Title: Aedes aegypti RpL31, Large ribosomal subunit protein eL31 [Q9GN74]

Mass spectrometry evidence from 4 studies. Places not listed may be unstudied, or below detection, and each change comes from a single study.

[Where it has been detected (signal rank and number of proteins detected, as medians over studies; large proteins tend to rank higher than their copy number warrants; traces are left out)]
• Aag-2 cells — no. 110 of 1400 (1 study)
• Aag-2 cells (Aedes aegypti with Chikungunya virus) — no. 110 of 1300 (1 study)
• midgut — no. 230 of 2900 (1 study)
• testis (Aedes aegypti with Wolbachia pipientis) — no. 500 of 2400 (1 study)
• embryo (Aedes aegypti with Wolbachia pipientis) — no. 380 of 1000 (1 study)
• hemolymph — no. 780 of 1100 (1 study)